Title: Bos taurus PBK – PBK protein

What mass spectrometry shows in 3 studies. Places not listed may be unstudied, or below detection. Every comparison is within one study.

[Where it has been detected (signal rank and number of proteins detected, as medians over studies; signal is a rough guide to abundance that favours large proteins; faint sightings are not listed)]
MDBK cells  #740 of 3100 (1 study)
MDBK cells (Bos taurus with Caprine alphaherpesvirus 1)  #770 of 3100 (1 study)
oocytes  #590 of 840 (1 study)
myoblasts  #1400 of 4800 (1 study)

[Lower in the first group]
conventional differentiation medium vs undifferentiated myoblasts in myoblast medium — primary bovine myoblast lines derived from skeletal muscle and expanded in culture — 3.2× (n=2)